TRAPPC8 – Trafficking protein particle complex 8 in Sus scrofa

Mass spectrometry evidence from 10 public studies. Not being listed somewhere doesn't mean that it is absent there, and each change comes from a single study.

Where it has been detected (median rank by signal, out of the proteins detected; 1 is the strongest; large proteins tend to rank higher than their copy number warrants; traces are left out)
- endometrium; rank 1900 of 5100 (1 study)
- pituitary gland; rank 2200 of 6400 (1 study)
- oocytes; rank 1200 of 1700 (1 study)
- pancreas; rank 2600 of 6500 (2 studies, 1300 to 3900)
- anterior pituitary cells; rank 2600 of 6400 (1 study)
- cerebral cortex; rank 2500 of 4600 (1 study)
- cecum; rank 2200 of 3500 (1 study)
- pancreatic ductal organoids; rank 3500 of 8300 (1 study)
- caudate nucleus; rank 2800 of 5100 (1 study)
- lung; rank 3900 of 6100 (1 study)